Pseudomonas aeruginosa ubiC (Probable chorismate pyruvate-lyase)

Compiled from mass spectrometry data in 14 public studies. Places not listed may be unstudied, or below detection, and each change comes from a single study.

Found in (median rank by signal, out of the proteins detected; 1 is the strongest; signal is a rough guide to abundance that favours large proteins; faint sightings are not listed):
- cultured cells — rank 1500 of 2800 (11 studies, middle half 1400 to 1700)
- cultured cells (Pseudomonas aeruginosa with Pseudomonas phage phiKZ) — rank 1800 of 3300 (1 study)

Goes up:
- Pseudomonas aeruginosa clinical isolate LESB58 grown in cation-adjusted Mueller-Hinton broth | carbenicillin (4 h) vs untreated 4 h control | 2-fold (n=4)
- Pseudomonas aeruginosa UCBPP-PA14 cells in MOPS minimal medium | nutrient-replete growth vs 48 h nitrogen starvation | 3-fold (n=4)
- Pseudomonas aeruginosa PA14 liquid cultures | 6 h vs 1 h of growth | 1.9-fold (n=4)

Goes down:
- Pseudomonas aeruginosa PA14 liquid cultures | 3 h vs 1 h of growth | 1.5-fold (n=4)